== Bifunctional phosphoribosylaminoimidazolecarboxamide formyltransferase/IMP cyclohydrolase (ADE17), Candida albicans ==

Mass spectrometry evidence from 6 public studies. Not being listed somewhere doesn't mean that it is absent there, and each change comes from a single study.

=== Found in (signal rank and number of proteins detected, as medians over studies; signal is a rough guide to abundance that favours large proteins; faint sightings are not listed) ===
- cultured cells; no. 180 of 3400 (4 studies, 36 to 230)
- bone marrow-derived macrophages (Mus musculus with Candida albicans); no. 320 of 9300 (1 study)

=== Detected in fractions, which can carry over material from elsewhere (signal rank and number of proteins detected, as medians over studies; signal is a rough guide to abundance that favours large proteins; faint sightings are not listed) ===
- cultured cells, mitochondria; no. 390 of 2000 (1 study)